== Proteins in the culture medium of human nasal chondrocytes grown in a triple-helical-peptide hydrogel (1 to 143 of 572) ==

Human nasal septal chondrocytes were expanded and embedded in a hydrogel carrying synthetic triple-helical peptides. These collagen mimics engage collagen-binding integrins, discoidin domain receptors and SPARC. The medium bathing these engineered cartilage constructs was collected and analysed for the proteins it contained.

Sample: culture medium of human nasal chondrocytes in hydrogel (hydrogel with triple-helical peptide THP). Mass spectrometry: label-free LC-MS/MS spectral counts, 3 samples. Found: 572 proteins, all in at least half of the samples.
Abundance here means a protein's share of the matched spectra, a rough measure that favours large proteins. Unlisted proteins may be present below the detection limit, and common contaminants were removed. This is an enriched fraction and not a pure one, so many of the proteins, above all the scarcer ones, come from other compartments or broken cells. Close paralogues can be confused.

{"Rank": 1, "Gene": "FN1", "Protein": "Fibronectin", "Share (ppm)": 35000, "Seen in": "3/3", "Usual location": "secreted and extracellular space"}
{"Rank": 2, "Gene": "COL12A1", "Protein": "Collagen alpha-1(XII) chain", "Share (ppm)": 22000, "Seen in": "3/3", "Usual location": "secreted and extracellular space"}
{"Rank": 3, "Gene": "COL6A3", "Protein": "Collagen alpha-3(VI) chain", "Share (ppm)": 20000, "Seen in": "3/3", "Usual location": "secreted and extracellular space"}
{"Rank": 4, "Gene": "CSPG4", "Protein": "Chondroitin sulfate proteoglycan 4", "Share (ppm)": 14000, "Seen in": "3/3", "Usual location": "cell membrane and apical cell membrane"}
{"Rank": 5, "Gene": "COL2A1", "Protein": "Collagen alpha-1(II) chain", "Share (ppm)": 13000, "Seen in": "3/3", "Usual location": "secreted and extracellular space"}
{"Rank": 6, "Gene": "PLEC", "Protein": "Plectin", "Share (ppm)": 13000, "Seen in": "3/3", "Usual location": "cytoplasm and cytoskeleton"}
{"Rank": 7, "Gene": "HSPG2", "Protein": "Basement membrane-specific heparan sulfate proteoglycan core protein", "Share (ppm)": 12000, "Seen in": "3/3", "Usual location": "secreted and extracellular space"}
{"Rank": 8, "Gene": "FLNA", "Protein": "Filamin-A", "Share (ppm)": 9100, "Seen in": "3/3", "Usual location": "cytoplasm and cell cortex"}
{"Rank": 9, "Gene": "COL11A1", "Protein": "Collagen alpha-1(XI) chain", "Share (ppm)": 8500, "Seen in": "3/3", "Usual location": "secreted and extracellular space"}
{"Rank": 10, "Gene": "ACAN", "Protein": "Aggrecan core protein", "Share (ppm)": 8400, "Seen in": "3/3", "Usual location": "secreted and extracellular space"}
{"Rank": 11, "Gene": "VIM", "Protein": "Vimentin", "Share (ppm)": 8400, "Seen in": "3/3", "Usual location": "cytoplasm and cytoskeleton"}
{"Rank": 12, "Gene": "ACTN4", "Protein": "Alpha-actinin-4", "Share (ppm)": 8100, "Seen in": "3/3", "Usual location": "nucleus and cytoplasm"}
{"Rank": 13, "Gene": "COL11A2", "Protein": "Collagen alpha-2(XI) chain", "Share (ppm)": 7700, "Seen in": "3/3", "Usual location": "secreted and extracellular space"}
{"Rank": 14, "Gene": "COL6A1", "Protein": "Collagen alpha-1(VI) chain", "Share (ppm)": 7400, "Seen in": "3/3", "Usual location": "secreted and extracellular space"}
{"Rank": 15, "Gene": "COL1A1", "Protein": "Collagen alpha-1(I) chain", "Share (ppm)": 7200, "Seen in": "3/3", "Usual location": "secreted and extracellular space"}
{"Rank": 16, "Gene": "ACTB", "Protein": "Actin, cytoplasmic 1", "Share (ppm)": 7000, "Seen in": "3/3", "Usual location": "cytoplasm and cytoskeleton"}
{"Rank": 17, "Gene": "ANXA2", "Protein": "Annexin A2", "Share (ppm)": 6900, "Seen in": "3/3", "Usual location": "secreted and extracellular space"}
{"Rank": 18, "Gene": "COL1A2", "Protein": "Collagen alpha-2(I) chain", "Share (ppm)": 6400, "Seen in": "3/3", "Usual location": "secreted and extracellular space"}
{"Rank": 19, "Gene": "CD109", "Protein": "CD109 antigen", "Share (ppm)": 6000, "Seen in": "3/3", "Usual location": "cell membrane"}
{"Rank": 20, "Gene": "MSN", "Protein": "Moesin", "Share (ppm)": 6000, "Seen in": "3/3", "Usual location": "cell membrane and cytoplasm"}
{"Rank": 21, "Gene": "HSPA8", "Protein": "Heat shock cognate 71 kDa protein", "Share (ppm)": 5900, "Seen in": "3/3", "Usual location": "cytoplasm and melanosome"}
{"Rank": 22, "Gene": "POSTN", "Protein": "Periostin", "Share (ppm)": 5900, "Seen in": "3/3", "Usual location": "Golgi and secreted"}
{"Rank": 23, "Gene": "TGFBI", "Protein": "Transforming growth factor-beta-induced protein ig-h3", "Share (ppm)": 5900, "Seen in": "3/3", "Usual location": "secreted and extracellular space"}
{"Rank": 24, "Gene": "TNC", "Protein": "Tenascin", "Share (ppm)": 5600, "Seen in": "3/3", "Usual location": "secreted and extracellular space"}
{"Rank": 25, "Gene": "MYH9", "Protein": "Myosin-9", "Share (ppm)": 5600, "Seen in": "3/3", "Usual location": "cytoplasm and cytoskeleton"}
{"Rank": 26, "Gene": "FBN1", "Protein": "Fibrillin-1", "Share (ppm)": 5500, "Seen in": "2/3", "Usual location": "secreted and extracellular space"}
{"Rank": 27, "Gene": "ENO1", "Protein": "Alpha-enolase", "Share (ppm)": 5300, "Seen in": "3/3", "Usual location": "cytoplasm and cell membrane"}
{"Rank": 28, "Gene": "LMNA", "Protein": "Prelamin-A/C", "Share (ppm)": 5200, "Seen in": "3/3", "Usual location": "nucleus and nucleoplasm"}
{"Rank": 29, "Gene": "VCL", "Protein": "Vinculin", "Share (ppm)": 5000, "Seen in": "3/3", "Usual location": "cell membrane and cell junction"}
{"Rank": 30, "Gene": "MMP2", "Protein": "72 kDa type IV collagenase", "Share (ppm)": 4900, "Seen in": "3/3", "Usual location": "secreted and extracellular space"}
{"Rank": 31, "Gene": "BGN", "Protein": "Biglycan", "Share (ppm)": 4900, "Seen in": "3/3", "Usual location": "secreted and extracellular space"}
{"Rank": 32, "Gene": "PKM", "Protein": "Pyruvate kinase PKM", "Share (ppm)": 4900, "Seen in": "3/3", "Usual location": "cytoplasm and nucleus"}
{"Rank": 33, "Gene": "SPARC", "Protein": "SPARC", "Share (ppm)": 4900, "Seen in": "3/3", "Usual location": "secreted and extracellular space"}
{"Rank": 34, "Gene": "LUM", "Protein": "Lumican", "Share (ppm)": 4800, "Seen in": "3/3", "Usual location": "secreted and extracellular space"}
{"Rank": 35, "Gene": "EEF2", "Protein": "Elongation factor 2", "Share (ppm)": 4800, "Seen in": "3/3", "Usual location": "cytoplasm and nucleus"}
{"Rank": 36, "Gene": "MMP1", "Protein": "Interstitial collagenase", "Share (ppm)": 4800, "Seen in": "3/3", "Usual location": "secreted and extracellular space"}
{"Rank": 37, "Gene": "C3", "Protein": "Complement C3", "Share (ppm)": 4500, "Seen in": "3/3", "Usual location": "secreted and cell surface"}
{"Rank": 38, "Gene": "NUCB1", "Protein": "Nucleobindin-1", "Share (ppm)": 4400, "Seen in": "3/3", "Usual location": "Golgi and cytoplasm"}
{"Rank": 39, "Gene": "NID2", "Protein": "Nidogen-2", "Share (ppm)": 4400, "Seen in": "3/3", "Usual location": "secreted and extracellular space"}
{"Rank": 40, "Gene": "EMILIN1", "Protein": "EMILIN-1", "Share (ppm)": 4200, "Seen in": "3/3", "Usual location": "secreted and extracellular space"}
{"Rank": 41, "Gene": "RRBP1", "Protein": "Ribosome-binding protein 1", "Share (ppm)": 4200, "Seen in": "3/3", "Usual location": "endoplasmic reticulum"}
{"Rank": 42, "Gene": "PDIA3", "Protein": "Protein disulfide-isomerase A3", "Share (ppm)": 4100, "Seen in": "3/3", "Usual location": "endoplasmic reticulum and melanosome"}
{"Rank": 43, "Gene": "PCOLCE", "Protein": "Procollagen C-endopeptidase enhancer 1", "Share (ppm)": 4000, "Seen in": "3/3", "Usual location": "secreted"}
{"Rank": 44, "Gene": "QSOX1", "Protein": "Sulfhydryl oxidase 1", "Share (ppm)": 3900, "Seen in": "3/3", "Usual location": "Golgi and secreted"}
{"Rank": 45, "Gene": "YWHAE", "Protein": "14-3-3 protein epsilon", "Share (ppm)": 3900, "Seen in": "3/3", "Usual location": "nucleus and cytoplasm"}
{"Rank": 46, "Gene": "HSPA5", "Protein": "Endoplasmic reticulum chaperone BiP", "Share (ppm)": 3800, "Seen in": "3/3", "Usual location": "endoplasmic reticulum and melanosome"}
{"Rank": 47, "Gene": "ENPP2", "Protein": "Autotaxin", "Share (ppm)": 3800, "Seen in": "3/3", "Usual location": "secreted"}
{"Rank": 48, "Gene": "CKAP4", "Protein": "Cytoskeleton-associated protein 4", "Share (ppm)": 3600, "Seen in": "3/3", "Usual location": "endoplasmic reticulum and cell membrane"}
{"Rank": 49, "Gene": "HAPLN1", "Protein": "Hyaluronan and proteoglycan link protein 1", "Share (ppm)": 3500, "Seen in": "3/3", "Usual location": "secreted and extracellular space"}
{"Rank": 50, "Gene": "C1S", "Protein": "Complement C1s subcomponent", "Share (ppm)": 3500, "Seen in": "3/3", "Usual location": "secreted and cell surface"}
{"Rank": 51, "Gene": "XYLT1", "Protein": "Xylosyltransferase 1", "Share (ppm)": 3500, "Seen in": "3/3", "Usual location": "Golgi and secreted"}
{"Rank": 52, "Gene": "LAMA4", "Protein": "Laminin subunit alpha-4", "Share (ppm)": 3400, "Seen in": "3/3", "Usual location": "secreted and extracellular space"}
{"Rank": 53, "Gene": "COL5A1", "Protein": "Collagen alpha-1(V) chain", "Share (ppm)": 3400, "Seen in": "3/3", "Usual location": "secreted and extracellular space"}
{"Rank": 54, "Gene": "HSP90B1", "Protein": "Endoplasmin", "Share (ppm)": 3300, "Seen in": "3/3", "Usual location": "endoplasmic reticulum and sarcoplasmic reticulum lumen"}
{"Rank": 55, "Gene": "COL6A2", "Protein": "Collagen alpha-2(VI) chain", "Share (ppm)": 3300, "Seen in": "3/3", "Usual location": "secreted and extracellular space"}
{"Rank": 56, "Gene": "CALU", "Protein": "Calumenin", "Share (ppm)": 3200, "Seen in": "3/3", "Usual location": "endoplasmic reticulum and Golgi"}
{"Rank": 57, "Gene": "THBS1", "Protein": "Thrombospondin-1", "Share (ppm)": 3200, "Seen in": "2/3", "Usual location": "secreted and cell surface"}
{"Rank": 58, "Gene": "TUBB", "Protein": "Tubulin beta chain", "Share (ppm)": 3200, "Seen in": "3/3", "Usual location": "cytoplasm and cytoskeleton"}
{"Rank": 59, "Gene": "C1R", "Protein": "Complement C1r subcomponent", "Share (ppm)": 3200, "Seen in": "3/3", "Usual location": "secreted and cell surface"}
{"Rank": 60, "Gene": "DCN", "Protein": "Decorin", "Share (ppm)": 3200, "Seen in": "3/3", "Usual location": "secreted and extracellular space"}
{"Rank": 61, "Gene": "COL7A1", "Protein": "Collagen alpha-1(VII) chain", "Share (ppm)": 3200, "Seen in": "2/3", "Usual location": "secreted and extracellular space"}
{"Rank": 62, "Gene": "TPI1", "Protein": "Triosephosphate isomerase", "Share (ppm)": 3100, "Seen in": "3/3", "Usual location": "cytoplasm"}
{"Rank": 63, "Gene": "PLOD1", "Protein": "Procollagen-lysine,2-oxoglutarate 5-dioxygenase 1", "Share (ppm)": 3100, "Seen in": "3/3", "Usual location": "rough endoplasmic reticulum membrane"}
{"Rank": 64, "Gene": "LAMC1", "Protein": "Laminin subunit gamma-1", "Share (ppm)": 3100, "Seen in": "3/3", "Usual location": "secreted and extracellular space"}
{"Rank": 65, "Gene": "P4HB", "Protein": "Protein disulfide-isomerase", "Share (ppm)": 3100, "Seen in": "3/3", "Usual location": "endoplasmic reticulum and melanosome"}
{"Rank": 66, "Gene": "MMP3", "Protein": "Stromelysin-1", "Share (ppm)": 3000, "Seen in": "2/3", "Usual location": "secreted and extracellular space"}
{"Rank": 67, "Gene": "COL3A1", "Protein": "Collagen alpha-1(III) chain", "Share (ppm)": 3000, "Seen in": "3/3", "Usual location": "secreted and extracellular space"}
{"Rank": 68, "Gene": "ANXA5", "Protein": "Annexin A5", "Share (ppm)": 3000, "Seen in": "3/3", "Usual location": ""}
{"Rank": 69, "Gene": "FASN", "Protein": "Fatty acid synthase", "Share (ppm)": 3000, "Seen in": "3/3", "Usual location": "cytoplasm and melanosome"}
{"Rank": 70, "Gene": "ALDOA", "Protein": "Fructose-bisphosphate aldolase A", "Share (ppm)": 3000, "Seen in": "3/3", "Usual location": "cytoplasm and myofibril"}
{"Rank": 71, "Gene": "EEF1A1", "Protein": "Elongation factor 1-alpha 1", "Share (ppm)": 3000, "Seen in": "3/3", "Usual location": "cytoplasm and nucleus"}
{"Rank": 72, "Gene": "sp[13]", "Protein": "", "Share (ppm)": 3000, "Seen in": "3/3", "Usual location": ""}
{"Rank": 73, "Gene": "SCIN", "Protein": "Scinderin", "Share (ppm)": 2900, "Seen in": "3/3", "Usual location": "cytoplasm and cytoskeleton"}
{"Rank": 74, "Gene": "LAMB1", "Protein": "Laminin subunit beta-1", "Share (ppm)": 2900, "Seen in": "3/3", "Usual location": "secreted and extracellular space"}
{"Rank": 75, "Gene": "AGRN", "Protein": "Agrin", "Share (ppm)": 2900, "Seen in": "2/3", "Usual location": "secreted and extracellular space"}
{"Rank": 76, "Gene": "PLOD3", "Protein": "Multifunctional procollagen lysine hydroxylase and glycosyltransferase LH3", "Share (ppm)": 2800, "Seen in": "3/3", "Usual location": "rough endoplasmic reticulum and endoplasmic reticulum"}
{"Rank": 77, "Gene": "AEBP1", "Protein": "Adipocyte enhancer-binding protein 1", "Share (ppm)": 2800, "Seen in": "3/3", "Usual location": "secreted and cytoplasm"}
{"Rank": 78, "Gene": "UGP2", "Protein": "UTP--glucose-1-phosphate uridylyltransferase", "Share (ppm)": 2800, "Seen in": "3/3", "Usual location": "cytoplasm"}
{"Rank": 79, "Gene": "THBS2", "Protein": "Thrombospondin-2", "Share (ppm)": 2800, "Seen in": "2/3", "Usual location": ""}
{"Rank": 80, "Gene": "GAPDH", "Protein": "Glyceraldehyde-3-phosphate dehydrogenase", "Share (ppm)": 2700, "Seen in": "3/3", "Usual location": "cytoplasm and cytosol"}
{"Rank": 81, "Gene": "SERPINH1", "Protein": "Serpin H1", "Share (ppm)": 2700, "Seen in": "3/3", "Usual location": "endoplasmic reticulum"}
{"Rank": 82, "Gene": "FSTL1", "Protein": "Follistatin-related protein 1", "Share (ppm)": 2700, "Seen in": "3/3", "Usual location": "secreted"}
{"Rank": 83, "Gene": "PXDN", "Protein": "Peroxidasin homolog", "Share (ppm)": 2700, "Seen in": "2/3", "Usual location": "secreted and extracellular space"}
{"Rank": 84, "Gene": "LRP1", "Protein": "Prolow-density lipoprotein receptor-related protein 1", "Share (ppm)": 2700, "Seen in": "3/3", "Usual location": "cell membrane and membrane"}
{"Rank": 85, "Gene": "FMOD", "Protein": "Fibromodulin", "Share (ppm)": 2700, "Seen in": "3/3", "Usual location": "secreted and extracellular space"}
{"Rank": 86, "Gene": "HSP90AB1", "Protein": "Heat shock protein HSP 90-beta", "Share (ppm)": 2700, "Seen in": "3/3", "Usual location": "cytoplasm and melanosome"}
{"Rank": 87, "Gene": "GANAB", "Protein": "Neutral alpha-glucosidase AB", "Share (ppm)": 2600, "Seen in": "3/3", "Usual location": "endoplasmic reticulum and Golgi"}
{"Rank": 88, "Gene": "PRELP", "Protein": "Prolargin", "Share (ppm)": 2600, "Seen in": "3/3", "Usual location": "secreted and extracellular space"}
{"Rank": 89, "Gene": "CLSTN1", "Protein": "Calsyntenin-1", "Share (ppm)": 2600, "Seen in": "2/3", "Usual location": "postsynaptic cell membrane and endoplasmic reticulum"}
{"Rank": 90, "Gene": "SERPINE2", "Protein": "Glia-derived nexin", "Share (ppm)": 2500, "Seen in": "3/3", "Usual location": "secreted and extracellular space"}
{"Rank": 91, "Gene": "CLU", "Protein": "Clusterin", "Share (ppm)": 2500, "Seen in": "3/3", "Usual location": "secreted and cytoplasm"}
{"Rank": 92, "Gene": "ECM1", "Protein": "Extracellular matrix protein 1", "Share (ppm)": 2500, "Seen in": "3/3", "Usual location": "secreted and extracellular space"}
{"Rank": 93, "Gene": "VCP", "Protein": "Transitional endoplasmic reticulum ATPase", "Share (ppm)": 2500, "Seen in": "3/3", "Usual location": "cytoplasm and cytosol"}
{"Rank": 94, "Gene": "COL5A2", "Protein": "Collagen alpha-2(V) chain", "Share (ppm)": 2400, "Seen in": "3/3", "Usual location": "secreted and extracellular space"}
{"Rank": 95, "Gene": "P0DOX5", "Protein": "Immunoglobulin gamma-1 heavy chain", "Share (ppm)": 2400, "Seen in": "3/3", "Usual location": "secreted and cell membrane"}
{"Rank": 96, "Gene": "THBS3", "Protein": "Thrombospondin-3", "Share (ppm)": 2400, "Seen in": "3/3", "Usual location": ""}
{"Rank": 97, "Gene": "HSPA1B", "Protein": "Heat shock 70 kDa protein 1B", "Share (ppm)": 2400, "Seen in": "3/3", "Usual location": "cytoplasm and cytoskeleton"}
{"Rank": 98, "Gene": "CHI3L1", "Protein": "Chitinase-3-like protein 1", "Share (ppm)": 2400, "Seen in": "3/3", "Usual location": "secreted and extracellular space"}
{"Rank": 99, "Gene": "ANXA6", "Protein": "Annexin A6", "Share (ppm)": 2300, "Seen in": "3/3", "Usual location": "cytoplasm and melanosome"}
{"Rank": 100, "Gene": "sp[15]", "Protein": "", "Share (ppm)": 2300, "Seen in": "3/3", "Usual location": ""}
{"Rank": 101, "Gene": "FSCN1", "Protein": "Fascin", "Share (ppm)": 2300, "Seen in": "3/3", "Usual location": "cytoplasm and cytosol"}
{"Rank": 102, "Gene": "GALNT5", "Protein": "Polypeptide N-acetylgalactosaminyltransferase 5", "Share (ppm)": 2300, "Seen in": "2/3", "Usual location": "Golgi"}
{"Rank": 103, "Gene": "LDHA", "Protein": "L-lactate dehydrogenase A chain", "Share (ppm)": 2300, "Seen in": "3/3", "Usual location": "cytoplasm"}
{"Rank": 104, "Gene": "ANGPTL2", "Protein": "Angiopoietin-related protein 2", "Share (ppm)": 2300, "Seen in": "2/3", "Usual location": "secreted"}
{"Rank": 105, "Gene": "SERPINE1", "Protein": "Plasminogen activator inhibitor 1", "Share (ppm)": 2300, "Seen in": "2/3", "Usual location": "secreted"}
{"Rank": 106, "Gene": "GOLM1", "Protein": "Golgi membrane protein 1", "Share (ppm)": 2200, "Seen in": "3/3", "Usual location": "Golgi"}
{"Rank": 107, "Gene": "PGK1", "Protein": "Phosphoglycerate kinase 1", "Share (ppm)": 2200, "Seen in": "3/3", "Usual location": "cytoplasm and cytosol"}
{"Rank": 108, "Gene": "TKT", "Protein": "Transketolase", "Share (ppm)": 2200, "Seen in": "3/3", "Usual location": ""}
{"Rank": 109, "Gene": "PPIB", "Protein": "Peptidyl-prolyl cis-trans isomerase B", "Share (ppm)": 2200, "Seen in": "3/3", "Usual location": "virion and endoplasmic reticulum"}
{"Rank": 110, "Gene": "BMP1", "Protein": "Bone morphogenetic protein 1", "Share (ppm)": 2200, "Seen in": "2/3", "Usual location": "Golgi and secreted"}
{"Rank": 111, "Gene": "SERPINA3", "Protein": "Alpha-1-antichymotrypsin", "Share (ppm)": 2200, "Seen in": "2/3", "Usual location": "secreted"}
{"Rank": 112, "Gene": "ACTN1", "Protein": "Alpha-actinin-1", "Share (ppm)": 2200, "Seen in": "3/3", "Usual location": "cytoplasm and cytoskeleton"}
{"Rank": 113, "Gene": "MATN4", "Protein": "Matrilin-4", "Share (ppm)": 2100, "Seen in": "3/3", "Usual location": "secreted"}
{"Rank": 114, "Gene": "TUBA1C", "Protein": "Tubulin alpha-1C chain", "Share (ppm)": 2100, "Seen in": "3/3", "Usual location": "cytoplasm and cytoskeleton"}
{"Rank": 115, "Gene": "COMP", "Protein": "Cartilage oligomeric matrix protein", "Share (ppm)": 2100, "Seen in": "2/3", "Usual location": "secreted and extracellular space"}
{"Rank": 116, "Gene": "CFH", "Protein": "Complement factor H", "Share (ppm)": 2100, "Seen in": "2/3", "Usual location": "secreted"}
{"Rank": 117, "Gene": "PGAM1", "Protein": "Phosphoglycerate mutase 1", "Share (ppm)": 2100, "Seen in": "3/3", "Usual location": ""}
{"Rank": 118, "Gene": "ACLY", "Protein": "ATP-citrate synthase", "Share (ppm)": 2000, "Seen in": "3/3", "Usual location": "cytoplasm and cytosol"}
{"Rank": 119, "Gene": "IGFBP7", "Protein": "Insulin-like growth factor-binding protein 7", "Share (ppm)": 2000, "Seen in": "3/3", "Usual location": "secreted"}
{"Rank": 120, "Gene": "SDF4", "Protein": "45 kDa calcium-binding protein", "Share (ppm)": 2000, "Seen in": "3/3", "Usual location": "Golgi and cytoplasm"}
{"Rank": 121, "Gene": "NEO1", "Protein": "Neogenin", "Share (ppm)": 2000, "Seen in": "3/3", "Usual location": "cell membrane"}
{"Rank": 122, "Gene": "MATN3", "Protein": "Matrilin-3", "Share (ppm)": 2000, "Seen in": "2/3", "Usual location": "secreted"}
{"Rank": 123, "Gene": "CLEC11A", "Protein": "C-type lectin domain family 11 member A", "Share (ppm)": 1900, "Seen in": "3/3", "Usual location": "cytoplasm and secreted"}
{"Rank": 124, "Gene": "CFB", "Protein": "Complement factor B", "Share (ppm)": 1900, "Seen in": "3/3", "Usual location": "secreted and cell surface"}
{"Rank": 125, "Gene": "ANXA1", "Protein": "Annexin A1", "Share (ppm)": 1900, "Seen in": "3/3", "Usual location": "nucleus and cytoplasm"}
{"Rank": 126, "Gene": "DPYSL2", "Protein": "Dihydropyrimidinase-related protein 2", "Share (ppm)": 1800, "Seen in": "3/3", "Usual location": "cytoplasm and cytosol"}
{"Rank": 127, "Gene": "PLOD2", "Protein": "Procollagen-lysine,2-oxoglutarate 5-dioxygenase 2", "Share (ppm)": 1800, "Seen in": "3/3", "Usual location": "rough endoplasmic reticulum membrane"}
{"Rank": 128, "Gene": "GPI", "Protein": "Glucose-6-phosphate isomerase", "Share (ppm)": 1800, "Seen in": "3/3", "Usual location": "cytoplasm and secreted"}
{"Rank": 129, "Gene": "OLFML3", "Protein": "Olfactomedin-like protein 3", "Share (ppm)": 1800, "Seen in": "2/3", "Usual location": "secreted"}
{"Rank": 130, "Gene": "LDHB", "Protein": "L-lactate dehydrogenase B chain", "Share (ppm)": 1800, "Seen in": "3/3", "Usual location": "cytoplasm and mitochondrion"}
{"Rank": 131, "Gene": "ISLR", "Protein": "Immunoglobulin superfamily containing leucine-rich repeat protein", "Share (ppm)": 1800, "Seen in": "3/3", "Usual location": "secreted"}
{"Rank": 132, "Gene": "PTK7", "Protein": "Inactive tyrosine-protein kinase 7", "Share (ppm)": 1800, "Seen in": "2/3", "Usual location": "membrane and cell junction"}
{"Rank": 133, "Gene": "LOXL3", "Protein": "Lysyl oxidase homolog 3", "Share (ppm)": 1800, "Seen in": "2/3", "Usual location": "secreted and extracellular space"}
{"Rank": 134, "Gene": "CALR", "Protein": "Calreticulin", "Share (ppm)": 1800, "Seen in": "3/3", "Usual location": "endoplasmic reticulum and cytoplasm"}
{"Rank": 135, "Gene": "PPIA", "Protein": "Peptidyl-prolyl cis-trans isomerase A", "Share (ppm)": 1700, "Seen in": "3/3", "Usual location": "cytoplasm and secreted"}
{"Rank": 136, "Gene": "FKBP10", "Protein": "Peptidyl-prolyl cis-trans isomerase FKBP10", "Share (ppm)": 1700, "Seen in": "3/3", "Usual location": "endoplasmic reticulum"}
{"Rank": 137, "Gene": "EDIL3", "Protein": "EGF-like repeat and discoidin I-like domain-containing protein 3", "Share (ppm)": 1700, "Seen in": "3/3", "Usual location": "secreted"}
{"Rank": 138, "Gene": "CKB", "Protein": "Creatine kinase B-type", "Share (ppm)": 1700, "Seen in": "3/3", "Usual location": "cytoplasm and cytosol"}
{"Rank": 139, "Gene": "LGALS1", "Protein": "Galectin-1", "Share (ppm)": 1700, "Seen in": "3/3", "Usual location": "secreted and extracellular space"}
{"Rank": 140, "Gene": "CDH11", "Protein": "Cadherin-11", "Share (ppm)": 1700, "Seen in": "2/3", "Usual location": "cell membrane"}
{"Rank": 141, "Gene": "NUCB2", "Protein": "Nucleobindin-2", "Share (ppm)": 1700, "Seen in": "3/3", "Usual location": "Golgi and membrane"}
{"Rank": 142, "Gene": "TALDO1", "Protein": "Transaldolase", "Share (ppm)": 1700, "Seen in": "3/3", "Usual location": "nucleus and cytoplasm"}
{"Rank": 143, "Gene": "GDI2", "Protein": "Rab GDP dissociation inhibitor beta", "Share (ppm)": 1700, "Seen in": "3/3", "Usual location": "cytoplasm and membrane"}

Secreted extracellular matrix proteins dominate: fibronectin, several collagens (types I, II, VI, XI and XII), aggrecan, biglycan, lumican, periostin and TGFBI, together with the collagen-processing enhancer PCOLCE and the matrix metalloproteinases MMP1 and MMP2. Intracellular proteins such as plectin, filamin-A, actin and vimentin are also abundant, so the medium carries material from cell turnover or lysis as well as true secretions.